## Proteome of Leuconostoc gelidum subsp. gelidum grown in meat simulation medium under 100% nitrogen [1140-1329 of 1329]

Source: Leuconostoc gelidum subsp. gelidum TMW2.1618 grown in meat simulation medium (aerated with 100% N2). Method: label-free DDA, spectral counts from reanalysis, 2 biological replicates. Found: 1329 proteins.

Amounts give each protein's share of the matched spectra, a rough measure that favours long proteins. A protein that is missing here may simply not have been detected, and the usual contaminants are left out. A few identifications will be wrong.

| Rank | Gene | Description | Amount (ppm) | Detected in |
| --- | --- | --- | --- | --- |
| 1140 | KII88_08605 | LCP family protein | 150 | 2/2 |
| 1141 | C122C_0279 | DUF4811 domain-containing protein | 150 | 2/2 |
| 1142 | C122C_1498 | Serine protease, DegP/HtrA, do-like | 150 | 2/2 |
| 1143 | KII88_07375 | Cell division protein FtsK | 150 | 2/2 |
| 1144 | C122C_0273 | Aggregation promoting factrelated surface protein | 150 | 2/2 |
| 1145 | zapA | Cell division protein ZapA | 120 | 2/2 |
| 1146 | nrdG | Anaerobic ribonucleoside-triphosphate reductase-activating protein | 120 | 2/2 |
| 1147 | lexA | LexA repressor | 120 | 2/2 |
| 1148 | KIJ12_06155 | ABC-F family ATP-binding cassette domain-containing protein | 120 | 2/2 |
| 1149 | KIJ12_05880 | Response regulator transcription factor | 120 | 2/2 |
| 1150 | KII88_07115 | DUF1934 domain-containing protein | 120 | 2/2 |
| 1151 | KII88_01925 | BMP family ABC transporter substrate-binding protein | 120 | 2/2 |
| 1152 | KII88_06300 | Non-canonical purine NTP pyrophosphatase | 120 | 2/2 |
| 1153 | KIJ12_04520 | ABC transporter permease | 120 | 2/2 |
| 1154 | KII88_07260 | DUF6287 domain-containing protein | 120 | 2/2 |
| 1155 | C122C_0341 | Bax inhibitor-1/YccA family protein | 120 | 2/2 |
| 1156 | KII88_01590 | Uncharacterized protein | 120 | 2/2 |
| 1157 | KII88_08690 | TetR/AcrR family transcriptional regulator | 120 | 2/2 |
| 1158 | C122C_0369 | Uncharacterized protein | 120 | 2/2 |
| 1159 | KII88_06720 | Type I pantothenate kinase | 120 | 2/2 |
| 1160 | KIJ07_01155 | Rrf2 family transcriptional regulator | 120 | 2/2 |
| 1161 | C122C_0136 | Transcriptional regulator, Cro/CI family | 120 | 2/2 |
| 1162 | KII88_04475 | Uncharacterized protein | 120 | 2/2 |
| 1163 | KII88_03195 | Amino acid ABC transporter substrate-binding protein | 120 | 2/2 |
| 1164 | C122C_1525 | TetR/AcrR family transcriptional regulator | 120 | 2/2 |
| 1165 | C122C_1983 | MFS transporter | 120 | 2/2 |
| 1166 | KII88_03850 | Thiamine diphosphokinase | 120 | 2/2 |
| 1167 | KII88_07070 | Uncharacterized protein | 120 | 2/2 |
| 1168 | C122C_1305 | 3-hexulose-6-phosphate synthase | 120 | 2/2 |
| 1169 | C122C_0953 | Transcriptional regulator, HxlR family | 120 | 2/2 |
| 1170 | KIJ12_08875 | Phosphoesterase | 120 | 2/2 |
| 1171 | C122C_1661 | GGDEF domain-containing protein | 120 | 2/2 |
| 1172 | KII88_04545 | Cell wall anchor protein | 120 | 2/2 |
| 1173 | galT | Galactose-1-phosphate uridylyltransferase | 120 | 2/2 |
| 1174 | KIJ12_02690 | ABC transporter permease | 120 | 2/2 |
| 1175 | aroA | 3-phosphoshikimate 1-carboxyvinyltransferase | 120 | 2/2 |
| 1176 | C122C_0056 | Sucrose-6-phosphate hydrolase | 120 | 2/2 |
| 1177 | KII88_01495 | LysM peptidoglycan-binding domain-containing protein | 120 | 2/2 |
| 1178 | C122C_1978 | Amino acid permease | 120 | 2/2 |
| 1179 | KIJ07_01525 | Polyprenyl synthetase family protein | 120 | 2/2 |
| 1180 | C122C_0401 | dTDP-4-dehydrorhamnose reductase | 120 | 2/2 |
| 1181 | recX | Regulatory protein RecX | 120 | 2/2 |
| 1182 | mvaD | diphosphomevalonate decarboxylase | 120 | 2/2 |
| 1183 | C122C_1903 | Asp23/Gls24 family envelope stress response protein | 120 | 2/2 |
| 1184 | C122C_1028 | Aquaporin | 120 | 2/2 |
| 1185 | KIJ07_04625 | Replication protein | 120 | 2/2 |
| 1186 | KII88_02010 | NAD-dependent epimerase/dehydratase family protein | 120 | 2/2 |
| 1187 | C122C_0623 | Uncharacterized protein | 120 | 2/2 |
| 1188 | rsmD | 16S rRNA (Guanine(966)-N(2))-methyltransferase RsmD | 120 | 2/2 |
| 1189 | miaA | tRNA dimethylallyltransferase | 120 | 2/2 |
| 1190 | KII88_09005 | Helix-turn-helix transcriptional regulator | 120 | 2/2 |
| 1191 | KII88_00225 | Glycoside hydrolase family 1 protein | 120 | 2/2 |
| 1192 | C122C_1850 | SAM-dependent methyltransferase | 120 | 2/2 |
| 1193 | KII88_02675 | DUF951 domain-containing protein | 120 | 2/2 |
| 1194 | KII88_01965 | DnaD domain protein | 120 | 2/2 |
| 1195 | KII88_07780 | Amino acid biosynthesis protein | 120 | 2/2 |
| 1196 | C122C_1793 | Sortase A, LPXTG specific | 120 | 2/2 |
| 1197 | C122C_0696 | Aromatic compounds catabolism protein | 120 | 2/2 |
| 1198 | C122C_0938 | DUF2185 domain-containing protein | 120 | 2/2 |
| 1199 | KII88_07435 | BMP family protein | 120 | 2/2 |
| 1200 | KII88_04705 | LacI family DNA-binding transcriptional regulator | 120 | 2/2 |
| 1201 | C122C_1388 | ADP-ribosylglycohydrolase | 120 | 2/2 |
| 1202 | KIJ12_08605 | Thiamine diphosphokinase | 120 | 2/2 |
| 1203 | KII88_00085 | Uncharacterized protein | 120 | 2/2 |
| 1204 | KII88_04700 | ATP-binding protein | 120 | 2/2 |
| 1205 | KII88_02100 | biotin carboxylase | 120 | 2/2 |
| 1206 | KIJ12_03810 | ABC transporter ATP-binding protein | 120 | 2/2 |
| 1207 | KII88_00755 | ABC transporter permease | 120 | 2/2 |
| 1208 | KIJ07_01300 | ABC transporter ATP-binding protein | 120 | 2/2 |
| 1209 | KII88_00455 | LysR family transcriptional regulator | 120 | 2/2 |
| 1210 | KII88_06355 | Integral membrane protein | 120 | 2/2 |
| 1211 | C122C_0562 | Oligo-1,6-glucosidase | 120 | 2/2 |
| 1212 | C122C_0931 | DUF975 family protein | 120 | 2/2 |
| 1213 | C122C_1511 | Cyclic-di-AMP receptor | 120 | 2/2 |
| 1214 | KIJ12_08795 | Methylated-DNA--[protein]-cysteine S-methyltransferase | 120 | 2/2 |
| 1215 | KIJ12_09200 | NAD(P)H-dependent oxidoreductase | 120 | 2/2 |
| 1216 | KII88_00625 | Bifunctional metallophosphatase/5'-nucleotidase | 120 | 2/2 |
| 1217 | KIJ12_04515 | ABC transporter permease | 120 | 2/2 |
| 1218 | KII88_07315 | DNA-3-methyladenine glycosylase I | 120 | 2/2 |
| 1219 | purH | Bifunctional purine biosynthesis protein PurH | 120 | 2/2 |
| 1220 | KIJ12_05365 | Uncharacterized protein | 120 | 2/2 |
| 1221 | KIJ12_02620 | Glycerophosphoryl diester phosphodiesterase | 120 | 2/2 |
| 1222 | hpt | Hypoxanthine phosphoribosyltransferase | 120 | 2/2 |
| 1223 | plsY | Glycerol-3-phosphate acyltransferase | 120 | 2/2 |
| 1224 | C122C_1101 | HTH lacI-type domain-containing protein | 120 | 2/2 |
| 1225 | araA | L-arabinose isomerase | 120 | 2/2 |
| 1226 | C122C_1710 | ABC transporter ATP-binding protein | 120 | 2/2 |
| 1227 | C122C_1790 | ABC transporter ATP-binding protein | 120 | 2/2 |
| 1228 | C122C_0325 | MFS transporter | 120 | 2/2 |
| 1229 | KII88_01740 | YkuJ family protein | 120 | 2/2 |
| 1230 | KII88_01640 | histidine kinase | 120 | 2/2 |
| 1231 | C122C_0757 | Replication protein B | 120 | 2/2 |
| 1232 | KII88_08470 | Two-component system regulatory protein YycI | 120 | 2/2 |
| 1233 | KII88_07770 | Prephenate dehydrogenase/arogenate dehydrogenase family protein | 120 | 2/2 |
| 1234 | C122C_1632 | YfhO family protein | 120 | 2/2 |
| 1235 | mrnC | Mini-ribonuclease 3 | 120 | 2/2 |
| 1236 | KII88_07730 | DegV family protein | 120 | 2/2 |
| 1237 | KIJ07_04435 | SGNH/GDSL hydrolase family protein | 120 | 2/2 |
| 1238 | KII88_08370 | Energy-coupling factor transporter transmembrane protein EcfT | 120 | 2/2 |
| 1239 | C122C_1917 | Lysin | 120 | 2/2 |
| 1240 | C122C_1256 | Toxin-antitoxin system HicB family antitoxin | 120 | 2/2 |
| 1241 | C122C_2004 | Rhodanese-like domain protein | 120 | 2/2 |
| 1242 | KII88_02325 | Class I SAM-dependent methyltransferase | 120 | 2/2 |
| 1243 | KIJ07_06355 | Molecular chaperone | 120 | 2/2 |
| 1244 | C122C_1375 | Veg family protein | 120 | 2/2 |
| 1245 | KII88_06335 | UPF0210 protein KII88_06335 | 120 | 1/2 |
| 1246 | KII88_08880 | Gamma-glutamyl-gamma-aminobutyrate hydrolase family protein | 88 | 1/2 |
| 1247 | C122C_0693 | Accessory secretory protein Asp1 | 88 | 1/2 |
| 1248 | C122C_1095 | Substrate-binding protein | 88 | 1/2 |
| 1249 | KII88_02035 | DsrE family protein | 87 | 2/2 |
| 1250 | KII88_06115 | PadR family transcriptional regulator | 87 | 2/2 |
| 1251 | C122C_1272 | Transcriptional regulator | 87 | 2/2 |
| 1252 | smpB | SsrA-binding protein | 87 | 2/2 |
| 1253 | KIJ12_03230 | Probable peptidoglycan glycosyltransferase FtsW | 87 | 2/2 |
| 1254 | pyrE | Orotate phosphoribosyltransferase | 87 | 2/2 |
| 1255 | KIJ12_03265 | Polyprenyl synthetase family protein | 87 | 2/2 |
| 1256 | KII88_08420 | Cys-tRNA(Pro)/Cys-tRNA(Cys) deacylase | 87 | 2/2 |
| 1257 | KII88_02285 | ATP-binding protein | 87 | 2/2 |
| 1258 | C122C_1459 | YitT family protein | 87 | 2/2 |
| 1259 | KII88_05100 | Uncharacterized protein | 87 | 2/2 |
| 1260 | C122C_0519 | DUF1456 family protein | 87 | 2/2 |
| 1261 | KII88_07010 | Aspartate aminotransferase family protein | 87 | 2/2 |
| 1262 | C122C_1665 | Transcriptional regulator | 87 | 2/2 |
| 1263 | KIJ12_03295 | Glycoside hydrolase family 73 protein | 87 | 2/2 |
| 1264 | C122C_0449 | Alpha/beta hydrolase superfamily protein | 87 | 2/2 |
| 1265 | KIJ12_04440 | ABC transporter substrate-binding protein | 87 | 2/2 |
| 1266 | KIJ12_03615 | Carbon-nitrogen family hydrolase | 87 | 2/2 |
| 1267 | C122C_1007 | Uncharacterized protein | 87 | 2/2 |
| 1268 | menC | o-succinylbenzoate synthase | 87 | 2/2 |
| 1269 | KIJ12_07580 | PTS fructose transporter subunit IIA | 87 | 2/2 |
| 1270 | KII88_08660 | Replication-associated recombination protein A | 87 | 2/2 |
| 1271 | KII88_06225 | Lysophospholipase | 87 | 2/2 |
| 1272 | KIJ07_01195 | Lactoylglutathione lyase | 87 | 2/2 |
| 1273 | nadD | Probable nicotinate-nucleotide adenylyltransferase | 87 | 2/2 |
| 1274 | KII88_09545 | Uncharacterized protein | 87 | 2/2 |
| 1275 | KII88_09165 | Amino acid permease | 87 | 2/2 |
| 1276 | KII88_07960 | HTH-type transcriptional regulator SarZ | 87 | 2/2 |
| 1277 | KIJ12_05925 | ABC transporter ATP-binding protein | 87 | 2/2 |
| 1278 | C122C_1316 | Glycoside-pentoside-hexuronide (GPH):cation symporter | 87 | 2/2 |
| 1279 | C122C_0865 | Nucleoside hydrolase | 87 | 2/2 |
| 1280 | KIJ07_06380 | Phosphoesterase | 87 | 2/2 |
| 1281 | rnhB | Ribonuclease HII | 87 | 2/2 |
| 1282 | KIJ12_05870 | ABC transporter ATP-binding protein | 87 | 2/2 |
| 1283 | C122C_1349 | Teichoic acid export ATP-binding protein TagH | 87 | 2/2 |
| 1284 | KIJ07_04260 | Pore-forming protein | 87 | 2/2 |
| 1285 | C122C_0016 | Quinone oxidoreductase | 87 | 2/2 |
| 1286 | KIJ07_03290 | LacI family DNA-binding transcriptional regulator | 87 | 2/2 |
| 1287 | pyrB | Aspartate carbamoyltransferase | 87 | 2/2 |
| 1288 | C122C_1060 | Oxidoreductase | 87 | 2/2 |
| 1289 | C122C_1230 | Uncharacterized protein | 87 | 2/2 |
| 1290 | KIJ07_06535 | 1-acyl-sn-glycerol-3-phosphate acyltransferase | 87 | 2/2 |
| 1291 | KIJ12_04475 | CinA family protein | 87 | 2/2 |
| 1292 | holA | DNA polymerase III subunit delta | 87 | 2/2 |
| 1293 | KII88_07620 | PucR family transcriptional regulator ligand-binding domain-containing protein | 87 | 2/2 |
| 1294 | KII88_08775 | DNA polymerase III subunit delta | 87 | 2/2 |
| 1295 | KII88_07485 | DUF5590 domain-containing protein | 87 | 2/2 |
| 1296 | KII88_08360 | UPF0397 protein KII88_08360 | 87 | 2/2 |
| 1297 | KII88_04535 | Type I restriction endonuclease subunit R | 87 | 2/2 |
| 1298 | KII88_04500 | SAM-dependent methyltransferase | 87 | 2/2 |
| 1299 | KII88_07500 | DnaD domain protein | 87 | 2/2 |
| 1300 | KII88_07320 | HD domain-containing protein | 87 | 2/2 |
| 1301 | KII88_08585 | Nucleoid-associated protein | 87 | 2/2 |
| 1302 | KII88_01050 | 5'-methylthioadenosine/S-adenosylhomocysteine nucleosidase | 87 | 2/2 |
| 1303 | accB | Biotin carboxyl carrier protein of acetyl-CoA carboxylase | 87 | 2/2 |
| 1304 | KII88_06200 | Crp/Fnr family transcriptional regulator | 87 | 2/2 |
| 1305 | C122C_1429 | Xanthine/uracil/thiamine/ascorbate permease family protein | 87 | 2/2 |
| 1306 | KII88_05015 | ABC transporter permease subunit | 87 | 2/2 |
| 1307 | KII88_03615 | RepB family plasmid replication initiator protein | 87 | 2/2 |
| 1308 | KII88_01895 | Cytidine deaminase | 87 | 2/2 |
| 1309 | rpmB | Large ribosomal subunit protein bL28 | 87 | 2/2 |
| 1310 | KIJ12_07555 | Probable multidrug resistance protein NorM | 87 | 2/2 |
| 1311 | KIJ12_04565 | TrkH family potassium uptake protein | 87 | 2/2 |
| 1312 | secE | Preprotein translocase subunit SecE | 87 | 2/2 |
| 1313 | KIJ12_02490 | DNA repair exonuclease | 87 | 2/2 |
| 1314 | C122C_0373 | Nucleoside 2-deoxyribosyltransferase | 87 | 2/2 |
| 1315 | KII88_08525 | Integral membrane protein | 87 | 2/2 |
| 1316 | KII88_02705 | Winged helix-turn-helix transcriptional regulator | 87 | 2/2 |
| 1317 | C122C_0223 | Energy-coupling factor transporter ATP-binding protein EcfA2 | 87 | 2/2 |
| 1318 | KII88_00125 | CopY/TcrY family copper transport repressor | 87 | 2/2 |
| 1319 | C122C_1154 | ABC transporter ATP-binding protein | 87 | 2/2 |
| 1320 | C122C_1229 | Uncharacterized protein | 87 | 2/2 |
| 1321 | KIJ12_01270 | Cytokinin riboside 5'-monophosphate phosphoribohydrolase | 87 | 2/2 |
| 1322 | C122C_1787 | 2-deoxy-D-gluconate 3-dehydrogenase | 87 | 2/2 |
| 1323 | C122C_0551 | Neopullulanase | 87 | 2/2 |
| 1324 | KIJ12_01070 | LytTR family transcriptional regulator | 87 | 2/2 |
| 1325 | KIJ07_03250 | Competence protein ComE | 87 | 2/2 |
| 1326 | KIJ12_00315 | Two-component system regulatory protein YycI | 87 | 2/2 |
| 1327 | C122C_1545 | Nudix hydrolase domain-containing protein | 87 | 2/2 |
| 1328 | C122C_0780 | histidine kinase | 87 | 1/2 |
| 1329 | rplR | Large ribosomal subunit protein uL18 | 87 | 1/2 |